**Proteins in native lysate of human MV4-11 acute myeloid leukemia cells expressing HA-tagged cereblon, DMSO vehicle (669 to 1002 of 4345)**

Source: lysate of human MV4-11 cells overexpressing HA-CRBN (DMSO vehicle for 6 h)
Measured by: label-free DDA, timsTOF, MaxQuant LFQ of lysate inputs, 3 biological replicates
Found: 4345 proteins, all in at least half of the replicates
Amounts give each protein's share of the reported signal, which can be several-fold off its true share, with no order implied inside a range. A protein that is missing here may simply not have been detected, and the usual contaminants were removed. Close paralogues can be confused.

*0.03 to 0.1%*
ADI1 Acireductone dioxygenase
AKR1A1 Aldo-keto reductase family 1 member A1
BCAP31 B-cell receptor-associated protein 31
CCDC47 PAT complex subunit CCDC47
COLGALT1 Procollagen galactosyltransferase 1
CORO1B Coronin-1B
CSNK2A1/CSNK2A3 Casein kinase II subunit alpha
DNAJC7 DnaJ homolog subfamily C member 7
ETF1 Eukaryotic peptide chain release factor subunit 1
HADHA Trifunctional enzyme subunit alpha, mitochondrial
PSMC1 26S proteasome regulatory subunit 4
PSMD12 26S proteasome non-ATPase regulatory subunit 12
SF3B3 Splicing factor 3B subunit 3
STT3A Dolichyl-diphosphooligosaccharide--protein glycosyltransferase subunit STT3A
TXNDC12 Thioredoxin domain-containing protein 12
YTHDF3 YTH domain-containing family protein 3

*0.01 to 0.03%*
ABCB10 ATP-binding cassette sub-family B member 10, mitochondrial
ABCE1 ATP-binding cassette sub-family E member 1
ABCF2 ATP-binding cassette sub-family F member 2
ACAT1 Acetyl-CoA acetyltransferase, mitochondrial
ACIN1 Apoptotic chromatin condensation inducer in the nucleus
ACOT7 Cytosolic acyl coenzyme A thioester hydrolase
ACP1 Low molecular weight phosphotyrosine protein phosphatase
ACSL4 Long-chain-fatty-acid--CoA ligase 4
ADK Adenosine kinase
ADSS2 Adenylosuccinate synthetase isozyme 2
AIFM1 Apoptosis-inducing factor 1, mitochondrial
AIP AH receptor-interacting protein
AKR1B1 Aldo-keto reductase family 1 member B1
AKR7A2 Aflatoxin B1 aldehyde reductase member 2
ANXA1 Annexin A1
ANXA11 Annexin A11
AP1B1 AP-1 complex subunit beta-1
API5 Apoptosis inhibitor 5
APMAP Adipocyte plasma membrane-associated protein
ARCN1 Coatomer subunit delta
ARF4 ADP-ribosylation factor 4
ARL6IP5 PRA1 family protein 3
ARPC5L Actin-related protein 2/3 complex subunit 5-like protein
ARRB1 Beta-arrestin-1
ASS1 Argininosuccinate synthase
ATAD3A ATPase family AAA domain-containing protein 3A
ATL3 Atlastin-3
ATOX1 Copper transport protein ATOX1
ATP2A2 Sarcoplasmic/endoplasmic reticulum calcium ATPase 2
ATP5F1E/ATP5F1EP2 ATP synthase F(1) complex subunit epsilon, mitochondrial
ATP5PF ATP synthase peripheral stalk subunit F6, mitochondrial
ATP6V1B2 V-type proton ATPase subunit B, brain isoform
ATXN2L Ataxin-2-like protein
BAG6 Large proline-rich protein BAG6
BAX Apoptosis regulator BAX
BCAS2 Pre-mRNA-splicing factor SPF27
BCLAF1 Bcl-2-associated transcription factor 1
BID BH3-interacting domain death agonist
BRI3BP BRI3-binding protein
BTF3L4 Transcription factor BTF3 homolog 4
BZW2 eIF5-mimic protein 1
CALU Calumenin
CAND1 Cullin-associated NEDD8-dissociated protein 1
CARHSP1 Calcium-regulated heat-stable protein 1
CBFB Core-binding factor subunit beta
CBR1 Carbonyl reductase [NADPH] 1
CCAR2 Cell cycle and apoptosis regulator protein 2
CD44 CD44 antigen
CD74 HLA class II histocompatibility antigen gamma chain
CDCA7L Cell division cycle-associated 7-like protein
CDK6 Cyclin-dependent kinase 6
CELF2 CUGBP Elav-like family member 2
CHMP4B Charged multivesicular body protein 4b
CLIC4 Chloride intracellular channel protein 4
CLINT1 Clathrin interactor 1
CNPY2 Protein canopy homolog 2
COPA Coatomer subunit alpha
COPG1 Coatomer subunit gamma-1
COPZ1 Coatomer subunit zeta-1
CORO7 Coronin-7
COTL1 Coactosin-like protein
COX7A2 Cytochrome c oxidase subunit 7A2, mitochondrial
CPSF6 Cleavage and polyadenylation specificity factor subunit 6
CPSF7 Cleavage and polyadenylation specificity factor subunit 7
CREG1 Protein CREG1
CSNK2B Casein kinase II subunit beta
CSTB Cystatin-B
CTPS1 CTP synthase 1
CTSB Cathepsin B
CUTA Protein CutA
CYCS Cytochrome c
DBNL Drebrin-like protein
DDX1 ATP-dependent RNA helicase DDX1
DDX17 Probable ATP-dependent RNA helicase DDX17
DDX46 Probable ATP-dependent RNA helicase DDX46
DECR1 2,4-dienoyl-CoA reductase [(3E)-enoyl-CoA-producing], mitochondrial
DEK Protein DEK
DNAJB1 DnaJ homolog subfamily B member 1
DNAJB11 DnaJ homolog subfamily B member 11
DPM1 Dolichol-phosphate mannosyltransferase subunit 1
DPP3 Dipeptidyl peptidase 3
DRG1 Developmentally-regulated GTP-binding protein 1
DTYMK Thymidylate kinase
DYNLRB1 Dynein light chain roadblock-type 1
EBP 3-beta-hydroxysteroid-Delta(8),Delta(7)-isomerase
EDF1 Endothelial differentiation-related factor 1
EFHD2 EF-hand domain-containing protein D2
EFTUD2 116 kDa U5 small nuclear ribonucleoprotein component
EIF2A Eukaryotic translation initiation factor 2A
EIF2B1 Translation initiation factor eIF2B subunit alpha
EIF2S2 Eukaryotic translation initiation factor 2 subunit 2
EIF3H Eukaryotic translation initiation factor 3 subunit H
EIF3M Eukaryotic translation initiation factor 3 subunit M
EIF4G2 Eukaryotic translation initiation factor 4 gamma 2
EIF5B Eukaryotic translation initiation factor 5B
ELANE Neutrophil elastase
EMD Emerin
ERP44 Endoplasmic reticulum resident protein 44
ESYT1 Extended synaptotagmin-1
ESYT2 Extended synaptotagmin-2
ETFB Electron transfer flavoprotein subunit beta
FADS2 Acyl-CoA 6-desaturase
FAM162A Protein FAM162A
FAM3C Protein FAM3C
FARSB Phenylalanine--tRNA ligase beta subunit
FBLL1 RNA 2'-O-methyltransferase FBLL1
FDFT1 Squalene synthase
FKBP5 Peptidyl-prolyl cis-trans isomerase FKBP5
FKBP8 Peptidyl-prolyl cis-trans isomerase FKBP8
FSCN1 Fascin
FUBP1 Far upstream element-binding protein 1
G6PD Glucose-6-phosphate 1-dehydrogenase
GALK1 Galactokinase
GATD3 Glutamine amidotransferase-like class 1 domain-containing protein 3, mitochondrial
GET3 ATPase GET3
GGH Gamma-glutamyl hydrolase
GLOD4 Glyoxalase domain-containing protein 4
GLRX3 Glutaredoxin-3
GLRX5 Glutaredoxin-related protein 5, mitochondrial
GMPS GMP synthase [glutamine-hydrolyzing]
GNA13 Guanine nucleotide-binding protein subunit alpha-13
GNB1 Guanine nucleotide-binding protein G(I)/G(S)/G(T) subunit beta-1
GNB2 Guanine nucleotide-binding protein G(I)/G(S)/G(T) subunit beta-2
GORASP2 Golgi reassembly-stacking protein 2
GRPEL1 GrpE protein homolog 1, mitochondrial
GRSF1 G-rich sequence factor 1
GSPT1 Eukaryotic peptide chain release factor GTP-binding subunit ERF3A
GSTK1 Glutathione S-transferase kappa 1
HADH Hydroxyacyl-coenzyme A dehydrogenase, mitochondrial
HADHB Trifunctional enzyme subunit beta, mitochondrial
HARS1 Histidine--tRNA ligase, cytoplasmic
HAT1 Histone acetyltransferase type B catalytic subunit
HDLBP Vigilin
HEBP2 Heme-binding protein 2
HEXB Beta-hexosaminidase subunit beta
HINT2 Adenosine 5'-monophosphoramidase HINT2
HM13 Signal peptide peptidase
HMGCS1 Hydroxymethylglutaryl-CoA synthase, cytoplasmic
HNRNPH2 Heterogeneous nuclear ribonucleoprotein H2
HNRNPUL1 Heterogeneous nuclear ribonucleoprotein U-like protein 1
HNRNPUL2 Heterogeneous nuclear ribonucleoprotein U-like protein 2
HPRT1 Hypoxanthine-guanine phosphoribosyltransferase
HSD17B10 3-hydroxyacyl-CoA dehydrogenase type-2
IARS1 Isoleucine--tRNA ligase, cytoplasmic
IDH1 Isocitrate dehydrogenase [NADP] cytoplasmic
IFITM1/IFITM2/IFITM3 Interferon-induced transmembrane protein 1
IFT25 Intraflagellar transport protein 25 homolog
IMMT MICOS complex subunit MIC60
IPO4 Importin-4
IPO7 Importin-7
IRF2BP2 Interferon regulatory factor 2-binding protein 2
ISCA2 Iron-sulfur cluster assembly 2 homolog, mitochondrial
ITGB2 Integrin beta-2
ITPA Inosine triphosphate pyrophosphatase
LAP3 Cytosol aminopeptidase
LARS1 Leucine--tRNA ligase, cytoplasmic
LASP1 LIM and SH3 domain protein 1
LETM1 Mitochondrial proton/calcium exchanger protein
LMAN1 Protein ERGIC-53
LSM1 U6 snRNA-associated Sm-like protein LSm1
LYZ Lysozyme C
MAN2B1 Lysosomal alpha-mannosidase
MAP4 Microtubule-associated protein 4
MAPK1 Mitogen-activated protein kinase 1
MARS1 Methionine--tRNA ligase, cytoplasmic
MCTS1 Malignant T-cell-amplified sequence 1
ME2 NAD-dependent malic enzyme, mitochondrial
MGST2 Microsomal glutathione S-transferase 2
MLEC Malectin
MOB1B/MOB1A MOB kinase activator 1B
MRTO4 mRNA turnover protein 4 homolog
MTA2 Metastasis-associated protein MTA2
MTAP S-methyl-5'-thioadenosine phosphorylase
MTCH2 Mitochondrial carrier homolog 2
MYBBP1A Myb-binding protein 1A
MYH14 Myosin-14
NAA50 N-alpha-acetyltransferase 50
NDUFA4 Cytochrome c oxidase subunit NDUFA4
NDUFA8 NADH dehydrogenase [ubiquinone] 1 alpha subcomplex subunit 8
NDUFS3 NADH dehydrogenase [ubiquinone] iron-sulfur protein 3, mitochondrial
NDUFS8 NADH dehydrogenase [ubiquinone] iron-sulfur protein 8, mitochondrial
NIT2 Omega-amidase NIT2
NMT1 Glycylpeptide N-tetradecanoyltransferase 1
NNT NAD(P) transhydrogenase, mitochondrial
NOP56 Nucleolar protein 56
NOP58 Nucleolar protein 58
NSUN2 RNA cytosine C(5)-methyltransferase NSUN2
NUP155 Nuclear pore complex protein Nup155
OCIAD1 OCIA domain-containing protein 1
OSTC Oligosaccharyltransferase complex subunit OSTC
OTUB1 Ubiquitin thioesterase OTUB1
PABPC4 Polyadenylate-binding protein 4
PAFAH1B3 Platelet-activating factor acetylhydrolase IB subunit alpha1
PCM1 Pericentriolar material 1 protein
PDCD10 Programmed cell death protein 10
PDCD4 Programmed cell death protein 4
PDCD5 Programmed cell death protein 5
PDCD6IP Programmed cell death 6-interacting protein
PDHB Pyruvate dehydrogenase E1 component subunit beta, mitochondrial
PDS5B Sister chromatid cohesion protein PDS5 homolog B
PFDN1 Prefoldin subunit 1
PFDN2 Prefoldin subunit 2
PFDN5 Prefoldin subunit 5
PFKL ATP-dependent 6-phosphofructokinase, liver type
PIN1 Peptidyl-prolyl cis-trans isomerase NIMA-interacting 1
PNPO Pyridoxine-5'-phosphate oxidase
POLR2H DNA-directed RNA polymerases I, II, and III subunit RPABC3
PPIH Peptidyl-prolyl cis-trans isomerase H
PPP1R7 Protein phosphatase 1 regulatory subunit 7
PRDX4 Peroxiredoxin-4
PRPF8 Pre-mRNA-processing-splicing factor 8
PRPS1 Ribose-phosphate pyrophosphokinase 1
PSMB5 Proteasome subunit beta type-5
PSMB7 Proteasome subunit beta type-7
PSMB8 Proteasome subunit beta type-8
PSMC2 26S proteasome regulatory subunit 7
PSMD1 26S proteasome non-ATPase regulatory subunit 1
PSMD2 26S proteasome non-ATPase regulatory subunit 2
PSMD4 26S proteasome non-ATPase regulatory subunit 4
PSMD6 26S proteasome non-ATPase regulatory subunit 6
PSMD8 26S proteasome non-ATPase regulatory subunit 8
PTRH2 Peptidyl-tRNA hydrolase 2, mitochondrial
RAB18 Ras-related protein Rab-18
RAB21 Ras-related protein Rab-21
RAD23A UV excision repair protein RAD23 homolog A
RAE1 mRNA export factor RAE1
RALY RNA-binding protein Raly
RARS1 Arginine--tRNA ligase, cytoplasmic
RAVER1 Ribonucleoprotein PTB-binding 1
RBM17 Splicing factor 45
RCN1 Reticulocalbin-1
RNF213 E3 ubiquitin-protein ligase RNF213
RNPEP Aminopeptidase B
RPA1 Replication protein A 70 kDa DNA-binding subunit
RPL34 Large ribosomal subunit protein eL34
RRM1 Ribonucleoside-diphosphate reductase large subunit
RRM2 Ribonucleoside-diphosphate reductase subunit M2
RSL1D1 Ribosomal L1 domain-containing protein 1
RSU1 Ras suppressor protein 1
RTCB RNA-splicing ligase RtcB homolog
RTRAF RNA transcription, translation and transport factor protein
S100A8 Protein S100-A8
SAE1 SUMO-activating enzyme subunit 1
SAP18 Histone deacetylase complex subunit SAP18
SAR1A Small COPII coat GTPase SAR1A
SART1 U4/U6.U5 tri-snRNP-associated protein 1
SATB1 DNA-binding protein SATB1
SCP2 Sterol carrier protein 2
SEC13 Protein SEC13 homolog
SEC22B Vesicle-trafficking protein SEC22b
SEC61A1 Protein transport protein Sec61 subunit alpha isoform 1
SEC61B Protein transport protein Sec61 subunit beta
SEPTIN7 Septin-7
SF3A3 Splicing factor 3A subunit 3
SF3B4 Splicing factor 3B subunit 4
SF3B5 Splicing factor 3B subunit 5
SF3B6 Splicing factor 3B subunit 6
SKP1 S-phase kinase-associated protein 1
SLC1A5 Neutral amino acid transporter B(0)
SLC25A11 Mitochondrial 2-oxoglutarate/malate carrier protein
SLC44A1 Choline transporter-like protein 1
SMAP Small acidic protein
SNRPA1 U2 small nuclear ribonucleoprotein A'
SNRPC U1 small nuclear ribonucleoprotein C
SNX5 Sorting nexin-5
SORD Sorbitol dehydrogenase
SPATS2 Spermatogenesis-associated serine-rich protein 2
SQOR Sulfide:quinone oxidoreductase, mitochondrial
SRM Spermidine synthase
SRRM1 Serine/arginine repetitive matrix protein 1
SRRM2 Serine/arginine repetitive matrix protein 2
SRSF10 Serine/arginine-rich splicing factor 10
SRSF11 Serine/arginine-rich splicing factor 11
SRSF9 Serine/arginine-rich splicing factor 9
SSRP1 FACT complex subunit SSRP1
STOML2 Stomatin-like protein 2, mitochondrial
SUPT16H FACT complex subunit SPT16
TAF15 TATA-binding protein-associated factor 2N
TARDBP TAR DNA-binding protein 43
TCEA1 Transcription elongation factor A protein 1
TIMM13 Mitochondrial import inner membrane translocase subunit Tim13
TIMM23 Mitochondrial import inner membrane translocase subunit Tim23
TIMM44 Mitochondrial import inner membrane translocase subunit TIM44
TLN1 Talin-1
TMOD3 Tropomodulin-3
TNPO1 Transportin-1
TOMM22 Mitochondrial import receptor subunit TOM22 homolog
TOMM40 Mitochondrial import receptor subunit TOM40 homolog
TOP1 DNA topoisomerase 1
TPP1 Tripeptidyl-peptidase 1
TPR Nucleoprotein TPR
TRIM25 E3 ubiquitin/ISG15 ligase TRIM25
TSN Translin
TTC1 Tetratricopeptide repeat protein 1
TTLL12 Tubulin--tyrosine ligase-like protein 12
TUBB4A Tubulin beta-4A chain
TUBB6 Tubulin beta-6 chain
TXNDC17 Thioredoxin domain-containing protein 17
TYMP Thymidine phosphorylase
UBA2 SUMO-activating enzyme subunit 2
UBE2M NEDD8-conjugating enzyme Ubc12
UBQLN1 Ubiquilin-1
UCHL3 Ubiquitin carboxyl-terminal hydrolase isozyme L3
UCHL5 Ubiquitin carboxyl-terminal hydrolase isozyme L5
UFM1 Ubiquitin-fold modifier 1
UGP2 UTP--glucose-1-phosphate uridylyltransferase
UMPS Uridine 5'-monophosphate synthase
UPF1 Regulator of nonsense transcripts 1
VAPA Vesicle-associated membrane protein-associated protein A
VARS1 Valine--tRNA ligase
VAT1 Synaptic vesicle membrane protein VAT-1 homolog
VPS26A Vacuolar protein sorting-associated protein 26A
VPS35 Vacuolar protein sorting-associated protein 35
VPS4B Vacuolar protein sorting-associated protein 4B
VRK1 Serine/threonine-protein kinase VRK1
VTA1 Vacuolar protein sorting-associated protein VTA1 homolog
YBX3 Y-box-binding protein 3
ZC3H15 Zinc finger CCCH domain-containing protein 15